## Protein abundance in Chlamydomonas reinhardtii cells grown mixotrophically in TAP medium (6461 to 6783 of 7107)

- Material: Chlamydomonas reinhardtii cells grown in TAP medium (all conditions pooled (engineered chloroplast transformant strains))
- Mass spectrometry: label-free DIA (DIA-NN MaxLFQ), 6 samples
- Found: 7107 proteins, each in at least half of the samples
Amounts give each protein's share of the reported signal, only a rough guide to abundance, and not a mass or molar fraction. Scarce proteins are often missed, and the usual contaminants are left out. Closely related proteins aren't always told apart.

gene	protein	share (ppm)	detected in
CHLRE_12g561350v5	MYND-type domain-containing protein	2	6/6
CHLRE_12g556653v5	Uncharacterized protein	2	6/6
CHLRE_07g336700v5	Uncharacterized protein	2	6/6
CHLRE_02g141900v5	GOLD domain-containing protein	2	6/6
CHLRE_17g741000v5	Translocon-associated protein subunit alpha	2	5/6
CHLRE_03g174950v5	sn-1-specific diacylglycerol lipase	2	5/6
CHLRE_06g302150v5	Uncharacterized protein	2	6/6
CHLRE_13g578950v5	Nucleolar 27S pre-rRNA processing Urb2/Npa2 C-terminal domain-containing protein	2	6/6
CHLRE_10g455750v5	Helicase ATP-binding domain-containing protein	2	6/6
CHLRE_07g337125v5	Uncharacterized protein	2	6/6
CHLRE_07g323100v5	non-specific serine/threonine protein kinase	2	6/6
CHLRE_12g543300v5	Uncharacterized protein	2	6/6
CHLRE_10g446850v5	JmjC domain-containing protein	2	6/6
CHLRE_03g209281v5	Vps41 beta-propeller domain-containing protein	2	6/6
CHLRE_03g197800v5	Dilute domain-containing protein	2	6/6
CHLRE_10g443150v5	Uncharacterized protein	2	6/6
CHLRE_06g268900v5	RAMA domain-containing protein	2	6/6
CHLRE_01g017150v5	Uncharacterized protein	2	6/6
CHLRE_12g487850v5	Arf	2	5/6
CHLRE_11g469450v5	Uncharacterized protein	2	6/6
CHLRE_16g659200v5	Cytochrome P450	2	6/6
CHLRE_03g158400v5	RING-type domain-containing protein	2	6/6
CHLRE_06g259950v5	Uncharacterized protein	2	6/6
CHLRE_10g430900v5	Gamma tubulin complex component C-terminal domain-containing protein	2	6/6
CHLRE_12g515050v5	Uncharacterized protein	1.9	6/6
CHLRE_07g349600v5	FeS cluster biogenesis domain-containing protein	1.9	5/6
CHLRE_13g581750v5	Histone-binding protein RBBP4 N-terminal domain-containing protein	1.9	6/6
CHLRE_02g087000v5	MYND-type domain-containing protein	1.9	6/6
CHLRE_02g088450v5	PX domain-containing protein	1.9	6/6
CHLRE_06g289700v5	Trafficking protein particle complex subunit	1.9	6/6
CHLRE_08g368550v5	MYND-type domain-containing protein	1.9	6/6
CHLRE_06g281500v5	RAP domain-containing protein	1.9	5/6
CHLRE_06g302700v5	Uncharacterized protein	1.9	6/6
CHLRE_13g603400v5	PHD-type domain-containing protein	1.9	6/6
CHLRE_01g035800v5	Uncharacterized protein	1.9	6/6
CHLRE_09g407450v5	Uncharacterized protein	1.9	5/6
CHLRE_03g150800v5	Calcineurin-like phosphoesterase domain-containing protein	1.9	6/6
CHLRE_05g241900v5	Uncharacterized protein	1.9	6/6
CHLRE_08g379000v5	Uncharacterized protein	1.9	6/6
CHLRE_19g750747v5	RAP domain-containing protein	1.9	6/6
CHLRE_12g487500v5	Staygreen protein domain-containing protein	1.9	6/6
CHLRE_03g209953v5	AP2/ERF domain-containing protein	1.9	6/6
CHLRE_08g362200v5	Uncharacterized protein	1.9	6/6
CHLRE_17g697150v5	Protein NO VEIN C-terminal domain-containing protein	1.9	6/6
CHLRE_07g353000v5	Protein kinase domain-containing protein	1.9	6/6
CHLRE_06g252100v5	E3 ubiquitin-protein ligase listerin	1.9	6/6
CHLRE_03g173400v5	GB1/RHD3-type G domain-containing protein	1.9	6/6
CHLRE_10g428433v5	Formamidopyrimidine-DNA glycosylase catalytic domain-containing protein	1.9	6/6
CHLRE_13g581200v5	NlpC/P60 domain-containing protein	1.9	5/6
CHLRE_16g678750v5	DUF7164 domain-containing protein	1.9	6/6
CHLRE_09g403300v5	RNA polymerase II transcription factor B subunit 2	1.9	6/6
CHLRE_03g198050v5	START domain-containing protein	1.9	6/6
CHLRE_10g425501v5	Transcription initiation factor TFIID subunit 1	1.9	6/6
CHLRE_12g560350v5	non-specific serine/threonine protein kinase	1.9	6/6
CHLRE_07g341150v5	Uncharacterized protein	1.9	6/6
CHLRE_03g181000v5	Sulfotransferase	1.9	6/6
CHLRE_12g504350v5	Serine aminopeptidase S33 domain-containing protein	1.9	6/6
CHLRE_17g717000v5	Lon N-terminal domain-containing protein	1.9	6/6
CHLRE_03g184450v5	Aurora kinase	1.9	6/6
CHLRE_08g384250v5	non-specific serine/threonine protein kinase	1.9	6/6
CHLRE_10g424300v5	Kinesin motor domain-containing protein	1.9	6/6
CHLRE_07g347700v5	Nonsense-mediated mRNA decay factor SMG8	1.9	6/6
CHLRE_13g583150v5	BTB domain-containing protein	1.9	6/6
CHLRE_12g536450v5	Uncharacterized protein	1.9	6/6
CHLRE_12g500700v5	RING-type domain-containing protein	1.9	6/6
CHLRE_17g707300v5	Phospholipid/glycerol acyltransferase domain-containing protein	1.9	4/6
des6	Chloroplast w6 desaturase	1.8	5/6
CHLRE_17g735750v5	EF-hand domain-containing protein	1.8	6/6
pfl-AE	Pyruvate formate-lyase activating enzyme	1.8	6/6
CHLRE_03g168550v5	Amino acid transporter transmembrane domain-containing protein	1.8	6/6
CHLRE_06g261700v5	Ribosome assembly factor mrt4	1.8	5/6
CHLRE_06g271100v5	cyclin-dependent kinase	1.8	6/6
CHLRE_04g211700v5	BTB domain-containing protein	1.8	6/6
PNP	polyribonucleotide nucleotidyltransferase	1.8	6/6
CHLRE_13g589650v5	Suppressor of forked domain-containing protein	1.8	6/6
CHLRE_12g493400v5	Structural maintenance of chromosomes protein	1.8	6/6
CHLRE_10g431500v5	VWFA domain-containing protein	1.8	6/6
CHLRE_01g053950v5	FAD-binding domain-containing protein	1.8	6/6
CHLRE_03g179300v5	Uncharacterized protein	1.8	6/6
CHLRE_02g083400v5	DUF1308 domain-containing protein	1.8	6/6
CHLRE_09g399104v5	Uncharacterized protein	1.8	6/6
CHLRE_12g497100v5	Uncharacterized protein	1.8	6/6
CHLRE_11g480551v5	Uncharacterized protein	1.8	6/6
CHLRE_07g321900v5	Metallo-beta-lactamase domain-containing protein	1.8	6/6
CHLRE_02g089150v5	Transcriptional adapter	1.8	6/6
CHLRE_05g246750v5	Polymerase nucleotidyl transferase domain-containing protein	1.8	6/6
CHLRE_02g107500v5	Uncharacterized protein	1.8	6/6
CHLRE_02g106900v5	Uncharacterized protein	1.8	6/6
CHLRE_05g246553v5	Uncharacterized protein	1.8	6/6
CHLRE_03g205700v5	Uncharacterized protein	1.8	6/6
CHLRE_08g384700v5	Methyltransferase small domain-containing protein	1.8	6/6
CHLRE_11g467618v5	Uncharacterized protein	1.8	5/6
CHLRE_10g427350v5	Cytochrome P450, CYP85 clan	1.8	5/6
CHLRE_01g022100v5	HECT-type E3 ubiquitin transferase	1.8	6/6
CHLRE_08g362250v5	Uncharacterized protein	1.8	6/6
CHLRE_09g391050v5	Guanylate cyclase domain-containing protein	1.8	6/6
CHLRE_07g352900v5	UDENN domain-containing protein	1.8	6/6
CHLRE_07g351600v5	Uncharacterized protein	1.8	6/6
CHLRE_03g154850v5	Ubiquinone biosynthesis protein COQ4 homolog, mitochondrial	1.8	6/6
CHLRE_08g379500v5	Protein kinase domain-containing protein	1.8	6/6
CHLRE_09g414150v5	Glycosyl transferase CAP10 domain-containing protein	1.8	6/6
CHLRE_16g692250v5	BZIP domain-containing protein	1.8	6/6
CHLRE_09g395473v5	Uncharacterized protein	1.8	6/6
CHLRE_13g568450v5	Kinesin motor domain-containing protein	1.8	6/6
CHLRE_01g048102v5	Spatacsin C-terminal domain-containing protein	1.8	6/6
CHLRE_03g192550v5	Rad50/SbcC-type AAA domain-containing protein	1.8	6/6
CHLRE_10g447550v5	mannosyl-oligosaccharide glucosidase	1.8	6/6
CHLRE_13g572100v5	PHD-type domain-containing protein	1.8	6/6
CHLRE_10g432050v5	Cilia-and flagella-associated protein 96	1.8	6/6
CHLRE_02g100450v5	Guanylate cyclase domain-containing protein	1.8	6/6
CHLRE_07g325729v5	Uncharacterized protein	1.8	4/6
CHLRE_16g682350v5	RBR-type E3 ubiquitin transferase	1.7	6/6
CHLRE_10g443600v5	Uncharacterized protein	1.7	6/6
CHLRE_11g467727v5	HNH nuclease domain-containing protein	1.7	6/6
CHLRE_13g603100v5	Glycosyl transferase CAP10 domain-containing protein	1.7	6/6
CHLRE_07g351350v5	Uncharacterized protein	1.7	6/6
CHLRE_12g552600v5	Methyltransferase FkbM domain-containing protein	1.7	5/6
CHLRE_16g687600v5	Guanylate cyclase domain-containing protein	1.7	6/6
CHLRE_16g675150v5	Protein kinase domain-containing protein	1.7	6/6
CHLRE_12g525600v5	F-box domain-containing protein	1.7	6/6
CHLRE_03g205701v5	Uncharacterized protein	1.7	6/6
CHLRE_13g583935v5	Uncharacterized protein	1.7	6/6
CHLRE_14g625450v5	MPBQ/MBSQ family SAM-binding methyltransferase profile domain-containing protein	1.7	5/6
CHLRE_16g682600v5	Ion channel POLLUX	1.7	5/6
CHLRE_17g715700v5	Uncharacterized protein	1.7	6/6
CHLRE_07g353200v5	Hflx-type G domain-containing protein	1.7	6/6
CHLRE_10g454650v5	Uncharacterized protein	1.7	6/6
CHLRE_03g152425v5	3'-5' exonuclease domain-containing protein	1.7	6/6
CHLRE_01g047001v5	Uncharacterized protein	1.7	6/6
CHLRE_06g278153v5	Peptidase M11 gametolysin domain-containing protein	1.7	5/6
CHLRE_03g145407v5	C3H1-type domain-containing protein	1.7	6/6
CHLRE_16g663050v5	GB1/RHD3-type G domain-containing protein	1.7	6/6
CHLRE_14g627650v5	Translin-associated factor X-interacting protein 1 N-terminal domain-containing protein	1.7	6/6
CHLRE_02g117000v5	Guanylate cyclase domain-containing protein	1.7	6/6
CHLRE_07g354650v5	Cyclic nucleotide-binding domain-containing protein	1.7	6/6
CHLRE_02g112300v5	Calpain catalytic domain-containing protein	1.7	5/6
CHLRE_02g147350v5	Uncharacterized protein	1.7	6/6
CHLRE_06g278149v5	Guanylate cyclase domain-containing protein	1.7	6/6
CHLRE_17g700500v5	BRCT domain-containing protein	1.7	6/6
CHLRE_07g318702v5	DDB1- and CUL4-associated factor 13	1.7	6/6
CHLRE_02g086650v5	Structural maintenance of chromosomes protein	1.7	6/6
CHLRE_10g461700v5	TFIIS central domain-containing protein	1.7	6/6
CHLRE_13g584100v5	Protein kinase domain-containing protein	1.7	6/6
CHLRE_09g388700v5	Protein kinase domain-containing protein	1.7	6/6
CHLRE_12g528250v5	Uncharacterized protein	1.7	6/6
CHLRE_01g047500v5	Uncharacterized protein	1.7	6/6
CHLRE_07g352750v5	Magnesium transporter	1.7	5/6
PR46b	Dynein axonemal assembly factor 19 homolog	1.7	6/6
CHLRE_17g728450v5	Uncharacterized protein	1.7	6/6
CHLREDRAFT_174358	1-acyl-sn-glycerol-3-phosphate acyltransferase CHLREDRAFT_174358	1.6	6/6
CHLRE_06g302250v5	Uncharacterized protein	1.6	5/6
CHLRE_03g188550v5	ATP-dependent RNA helicase	1.6	6/6
CHLRE_06g302450v5	Protein kinase domain-containing protein	1.6	6/6
CHLRE_13g605850v5	Uncharacterized protein	1.6	6/6
CHLRE_16g678997v5	Glycosyltransferase	1.6	6/6
CHLRE_01g002950v5	Uncharacterized protein	1.6	6/6
CHLRE_13g585550v5	Phosphatidic acid phosphatase type 2/haloperoxidase domain-containing protein	1.6	5/6
CHLRE_10g449600v5	Sepiapterin reductase	1.6	6/6
CHLRE_06g297904v5	HIT domain-containing protein	1.6	6/6
CHLRE_17g741500v5	Kinesin motor domain-containing protein	1.6	6/6
CHLRE_03g161050v5	GINS subunit domain-containing protein	1.6	6/6
CHLRE_05g234850v5	USP domain-containing protein	1.6	5/6
CHLRE_16g659050v5	Mandelate racemase/muconate lactonizing enzyme C-terminal domain-containing protein	1.6	6/6
CHLRE_02g095050v5	Telomeric single stranded DNA binding POT1/Cdc13 domain-containing protein	1.6	6/6
CHLRE_17g739700v5	Uncharacterized protein	1.6	6/6
CHLRE_07g327200v5	Glycosyl transferase family 1 domain-containing protein	1.6	6/6
CHLRE_16g690700v5	Nudix hydrolase domain-containing protein	1.6	6/6
CHLRE_02g112550v5	ABC transporter domain-containing protein	1.6	6/6
CHLRE_02g119950v5	Uncharacterized protein	1.6	5/6
CHLRE_10g433450v5	Uncharacterized protein	1.6	6/6
CHLRE_09g400312v5	Uncharacterized protein	1.6	6/6
CHLRE_17g728850v5	Uncharacterized protein	1.6	6/6
CHLRE_17g725450v5	Uncharacterized protein	1.6	6/6
CHLRE_01g014250v5	Uncharacterized protein	1.6	6/6
CHLRE_14g629400v5	YLP motif-containing protein 1	1.6	6/6
CHLRE_09g395300v5	MAGE domain-containing protein	1.6	6/6
CHLRE_09g407100v5	S5 DRBM domain-containing protein	1.6	6/6
CHLRE_06g258000v5	Folate receptor-like domain-containing protein	1.6	6/6
CHLRE_06g263000v5	Uncharacterized protein	1.6	5/6
CHLRE_06g278451v5	Protein-serine/threonine kinase	1.6	6/6
CHLRE_14g632783v5	Cyclin-like domain-containing protein	1.6	6/6
CHLRE_01g056696v5	Uncharacterized protein	1.6	6/6
CHLRE_17g744447v5	Cation-transporting ATPase	1.6	6/6
CHLRE_01g031850v5	Tryptophan synthase beta chain-like PALP domain-containing protein	1.6	5/6
CHLRE_07g329882v5	Cyclic nucleotide-binding domain-containing protein	1.6	6/6
CHLRE_16g687301v5	Uncharacterized protein	1.6	6/6
CHLRE_04g214690v5	POPLD domain-containing protein	1.6	6/6
CHLRE_03g144887v5	Flagellar associated protein	1.6	6/6
CHLRE_06g271900v5	EF-hand domain-containing protein	1.6	5/6
CHLRE_03g187550v5	Uncharacterized protein	1.6	6/6
CHLRE_10g436200v5	Anaphase-promoting complex subunit 1	1.6	6/6
CHLRE_02g142166v5	PAS domain-containing protein	1.6	6/6
CHLRE_14g632050v5	C2 domain-containing protein	1.6	6/6
CHLRE_16g651100v5	Uncharacterized protein	1.6	6/6
CHLRE_10g421400v5	MYND-type domain-containing protein	1.6	6/6
CHLRE_03g145707v5	Uncharacterized protein	1.6	6/6
CHLRE_09g389500v5	Flagellar associated protein	1.6	5/6
CHLRE_12g486208v5	Uncharacterized protein	1.5	6/6
CHLRE_06g266250v5	Protein kinase domain-containing protein	1.5	6/6
CHLRE_01g015300v5	F-box domain-containing protein	1.5	5/6
CHLRE_12g514100v5	Protein kinase domain-containing protein	1.5	6/6
CHLRE_02g109750v5	Guanylate cyclase domain-containing protein	1.5	6/6
CHLRE_06g290500v5	non-specific serine/threonine protein kinase	1.5	6/6
CHLRE_03g151650v5	Uncharacterized protein	1.5	6/6
CHLRE_10g455350v5	Ion transport domain-containing protein	1.5	6/6
CHLRE_07g314800v5	EF-hand domain-containing protein	1.5	6/6
CHLRE_12g553450v5	Cyclic nucleotide-binding domain-containing protein	1.5	6/6
CHLRE_11g480851v5	Nucleotide-diphospho-sugar transferase domain-containing protein	1.5	5/6
CHLRE_01g055966v5	Uncharacterized protein	1.5	6/6
CHLRE_06g277500v5	F-box domain-containing protein	1.5	6/6
CHLRE_12g487950v5	EGF-like domain-containing protein	1.5	6/6
CHLRE_06g278179v5	Uncharacterized protein	1.5	6/6
VFL1	Variable flagellar number protein	1.5	6/6
CHLRE_06g248800v5	Ribosome biogenesis protein SLX9	1.5	6/6
CHLRE_10g443700v5	U-box domain-containing protein	1.5	6/6
CHLRE_16g686500v5	Acid phosphatase	1.5	6/6
CHLRE_16g651900v5	RAP domain-containing protein	1.5	4/6
CHLRE_06g253200v5	Protein kinase domain-containing protein	1.5	6/6
CHLRE_09g387541v5	Nudix hydrolase domain-containing protein	1.5	6/6
CHLRE_01g011450v5	Uncharacterized protein	1.5	6/6
CHLRE_13g583500v5	Transcription initiation factor TFIID subunit 2	1.5	6/6
CHLRE_13g578850v5	Uncharacterized protein	1.5	6/6
CHLRE_09g407150v5	Cell division control protein 24 OB domain-containing protein	1.5	6/6
CHLRE_04g223450v5	Uncharacterized protein	1.5	6/6
CHLRE_10g447767v5	Amine oxidase domain-containing protein	1.5	6/6
CHLRE_01g042000v5	Uncharacterized protein	1.5	6/6
CHLRE_10g443500v5	Coenzyme Q-binding protein COQ10 START domain-containing protein	1.5	6/6
CHLRE_01g055469v5	S-adenosyl-L-methionine-dependent methyltransferase	1.5	6/6
ODA11	Dynein alpha chain, flagellar outer arm	1.5	6/6
CHLRE_08g362700v5	Methyltransferase type 11 domain-containing protein	1.5	3/6
CHLRE_10g450100v5	Cyclic nucleotide-binding domain-containing protein	1.5	4/6
CHLRE_16g687400v5	Protein kinase domain-containing protein	1.5	6/6
CHLRE_13g602650v5	Rhodanese domain-containing protein	1.5	6/6
CHLRE_01g051050v5	EF-hand domain-containing protein	1.5	6/6
CHLRE_10g426050v5	PDZ domain-containing protein	1.5	5/6
CHLRE_06g260500v5	EF-hand domain-containing protein	1.5	6/6
CHLRE_16g668300v5	Guanylate cyclase domain-containing protein	1.5	5/6
CHLRE_12g545100v5	Ankyrin repeat domain-containing protein	1.5	6/6
CHLRE_02g113751v5	Glycosyltransferase 2-like domain-containing protein	1.5	6/6
CHLRE_03g193400v5	RNA polymerase sigma-70 region 2 domain-containing protein	1.5	6/6
CHLRE_12g555950v5	Uncharacterized protein	1.5	6/6
CHLRE_12g557250v5	Dynamin N-terminal domain-containing protein	1.5	6/6
CHLRE_10g454450v5	PPM-type phosphatase domain-containing protein	1.5	6/6
CHLRE_02g091400v5	AAA+ ATPase domain-containing protein	1.5	6/6
CHLRE_02g084950v5	guanylate kinase	1.5	6/6
CHLRE_12g486650v5	Uncharacterized protein	1.5	6/6
CHLRE_06g258051v5	Uncharacterized protein	1.5	6/6
CHLRE_01g022750v5	TIR domain-containing protein	1.5	6/6
CHLRE_07g356450v5	Guanylate cyclase domain-containing protein	1.5	6/6
CHLRE_14g629050v5	Uncharacterized protein	1.4	6/6
CHLRE_06g248850v5	non-specific serine/threonine protein kinase	1.4	6/6
CHLRE_03g161000v5	Adenosine deaminase domain-containing protein	1.4	5/6
CHLRE_17g705650v5	Uncharacterized protein	1.4	6/6
CHLRE_13g563733v5	mitogen-activated protein kinase kinase	1.4	6/6
CHLRE_10g451250v5	Guanylate cyclase domain-containing protein	1.4	6/6
CHLRE_03g168000v5	Uncharacterized protein	1.4	6/6
CHLRE_03g196600v5	AAA+ ATPase domain-containing protein	1.4	6/6
CHLRE_10g418750v5	Uncharacterized protein	1.4	6/6
CHLRE_16g677702v5	Uncharacterized protein	1.4	6/6
CHLRE_09g389541v5	RAP domain-containing protein	1.4	6/6
CHLRE_03g165250v5	C2H2-type domain-containing protein	1.4	6/6
CHLRE_01g062902v5	Mediator of RNA polymerase II transcription subunit 7	1.4	6/6
CHLRE_09g395100v5	protein-tyrosine-phosphatase	1.4	5/6
CHLRE_09g398700v5	Uncharacterized protein	1.4	4/6
CHLRE_12g535400v5	Flagellar associated protein	1.4	6/6
CHLRE_10g418700v5	Uncharacterized protein	1.4	6/6
CHLRE_07g352500v5	Formin-like protein	1.4	6/6
CHLRE_03g160350v5	Protein kinase domain-containing protein	1.4	6/6
CHLRE_10g440850v5	Glutathione peroxidase	1.4	5/6
CHLRE_02g074350v5	Uncharacterized protein	1.4	6/6
CHLRE_12g548050v5	Guanylate cyclase domain-containing protein	1.4	6/6
CHLRE_19g750447v5	Peptidase S8/S53 domain-containing protein	1.4	6/6
CHLRE_03g162650v5	methenyltetrahydrofolate cyclohydrolase	1.4	6/6
CHLRE_16g675413v5	Guanylate cyclase domain-containing protein	1.4	5/6
CHLRE_11g467711v5	chloroplast protein-transporting ATPase	1.4	5/6
CHLRE_06g265950v5	AAA+ ATPase domain-containing protein	1.4	6/6
CHLRE_14g616650v5	Uncharacterized protein	1.4	4/6
CHLRE_17g746347v5	Uracil-DNA glycosylase	1.4	6/6
CHLRE_16g678101v5	Uncharacterized protein	1.4	5/6
CHLRE_07g322600v5	Hedgehog protein Hint domain-containing protein	1.4	6/6
CHLRE_12g551501v5	Uncharacterized protein	1.4	6/6
CHLRE_10g444950v5	Uncharacterized protein	1.4	6/6
CHLRE_14g633350v5	SET domain-containing protein	1.4	6/6
CHLRE_03g175500v5	Uncharacterized protein	1.4	6/6
CHLRE_16g688901v5	guanylate cyclase	1.4	6/6
CHLRE_12g511400v5	Uncharacterized protein	1.4	6/6
CHLRE_02g110200v5	Uncharacterized protein	1.4	6/6
CHLRE_14g608150v5	Protein NO VEIN C-terminal domain-containing protein	1.4	5/6
CHLRE_16g647602v5	SNF2 super family	1.4	6/6
CHLRE_14g612000v5	Protein kinase domain-containing protein	1.4	6/6
CHLRE_13g564650v5	Uncharacterized protein	1.4	6/6
CHLRE_01g015103v5	Guanylate cyclase domain-containing protein	1.4	6/6
CHLRE_12g560750v5	Uncharacterized protein	1.4	6/6
CHLRE_06g301600v5	alpha-1,2-Mannosidase	1.3	6/6
CHLRE_01g000700v5	RING-type domain-containing protein	1.3	6/6
CHLRE_12g517250v5	Uncharacterized protein	1.3	6/6
CHLRE_03g160800v5	Cation efflux protein cytoplasmic domain-containing protein	1.3	6/6
CHLRE_01g052550v5	MYND-type domain-containing protein	1.3	6/6
CHLRE_08g371751v5	COG complex component COG2 C-terminal domain-containing protein	1.3	6/6
CHLRE_16g678400v5	Uncharacterized protein	1.3	6/6
CHLRE_10g433400v5	Mitochondrial pyruvate carrier	1.3	5/6
CHLRE_13g590850v5	Guanylate cyclase domain-containing protein	1.3	6/6
CHLRE_10g433550v5	ATP-dependent DNA ligase family profile domain-containing protein	1.3	6/6
CHLRE_12g509950v5	Nucleotide-diphospho-sugar transferase domain-containing protein	1.3	6/6
CHLRE_07g348850v5	Large ribosomal subunit protein uL2 C-terminal domain-containing protein	1.3	5/6
CHLRE_12g551550v5	ATP-dependent DNA helicase	1.3	6/6
CHLRE_10g454100v5	Brix domain-containing protein	1.3	6/6
CHLRE_03g145267v5	Guanine deaminase	1.3	6/6
CHLRE_04g229163v5	Formin-like protein	1.3	6/6
182394m	Uncharacterized protein	1.3	6/6
CHLRE_03g199311v5	Protein VACUOLELESS1	1.3	6/6
CHLRE_10g433750v5	polynucleotide adenylyltransferase	1.3	5/6
CHLRE_05g244900v5	AI-2E family transporter	1.3	5/6
CHLRE_05g234640v5	Uncharacterized protein	1.3	6/6
CHLRE_07g323850v5	FCP1 homology domain-containing protein	1.3	6/6
CHLRE_02g144800v5	amino-acid N-acetyltransferase	1.3	5/6
CHLRE_07g329350v5	Glycosyl transferase CAP10 domain-containing protein	1.3	5/6
CHLRE_17g743797v5	Flavin-containing monooxygenase	1.3	6/6
CHLRE_03g167200v5	ADP-ribosyl cyclase/cyclic ADP-ribose hydrolase	1.3	6/6
CHLRE_10g455800v5	Uncharacterized protein	1.3	6/6
CHLRE_16g649400v5	PUA domain-containing protein	1.3	5/6
CHLRE_17g715900v5	Bifunctional dihydrofolate reductase-thymidylate synthase	1.3	6/6
CHLRE_17g727750v5	Uncharacterized protein	1.3	6/6